Title: HexCer 18:2;O2/16:0

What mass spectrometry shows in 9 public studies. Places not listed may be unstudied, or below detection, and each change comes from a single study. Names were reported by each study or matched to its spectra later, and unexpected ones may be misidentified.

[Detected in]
- blood plasma (Homo sapiens) | 2 studies
- Abram cells (Canis lupus familiaris) | 1 study
- Bliley cells (Canis lupus familiaris) | 1 study
- CML10C2 cells (Canis lupus familiaris) | 1 study
- CML6M cells (Canis lupus familiaris) | 1 study
- CMT12 cells (Canis lupus familiaris) | 1 study
- CMT27 cells (Canis lupus familiaris) | 1 study
- Gracie cells (Canis lupus familiaris) | 1 study
- HMPOS cells (Canis lupus familiaris) | 1 study
- OS24 cells (Canis lupus familiaris) | 1 study
- PARKS cells (Canis lupus familiaris) | 1 study
- Tyler2 cells (Canis lupus familiaris) | 1 study
- HEK293 cells (Homo sapiens) | 1 study
- melanoma xenograft tumor (Homo sapiens with Mus musculus) | 1 study
- feces (Homo sapiens) | 1 study
- MIA PaCa-2 cells (Homo sapiens) | 1 study
- C2C12 cells (Mus musculus) | 1 study
- kidney (Mus musculus) | 1 study
- mPDAC1 cells (Mus musculus) | 1 study
- pancreatic cancer cells (Mus musculus) | 1 study

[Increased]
- A375 human melanoma xenograft tumors in mice | long-chain triglyceride ketogenic diet vs control diet | 1.6-fold (n=12)
- KrasG12D; Trp53-null mouse pancreatic ductal adenocarcinoma cells (mPDAC1) cultured in RPMI-1640 | lipid-depleted vs lipid-replete serum, in RPMI | 7.6-fold (n=3)

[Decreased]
- human feces | colorectal cancer vs healthy controls | 2.2-fold (n=30)
- mouse pancreatic ductal adenocarcinoma mPDAC1 cells cultured in RPMI | alpha-eleostearic acid (50 uM, 24 h) vs vehicle, in RPMI | 1.6-fold (n=3)